Caenorhabditis elegans CELE_R07E5.7 (Uncharacterized protein)

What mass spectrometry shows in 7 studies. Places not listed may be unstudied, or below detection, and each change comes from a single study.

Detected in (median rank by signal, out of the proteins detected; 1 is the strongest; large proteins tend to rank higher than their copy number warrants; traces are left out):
- intestine	rank 1200 of 2100 (1 study)
- whole animal	rank 2400 of 6000 (1 study)
- whole body	rank 2300 of 5100 (2 studies, 1100 to 3600)
- larva	rank 2000 of 3300 (1 study)
- gonad	rank 1900 of 2700 (1 study)
- whole organism	rank 2600 of 4900 (2 studies, 2100 to 3000)

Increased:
- whole adult Caenorhabditis elegans worms fed E. coli HT115 | tif-1A RNAi vs control RNAi at adult day 12 | 3.5× (n=5)
- young adult Caenorhabditis elegans worms | vhl-1(ok161) mutant vs wild type | 5× (n=3)

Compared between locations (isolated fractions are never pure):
- Caenorhabditis elegans | gonad vs intestine, single-worm tissue | 5× lower (n=6)
- Caenorhabditis elegans | gonad vs intestine, tissue pooled from five worms | 7.2× lower (n=4)
- Caenorhabditis elegans | gonad vs intestine | 3.1× lower (n=3)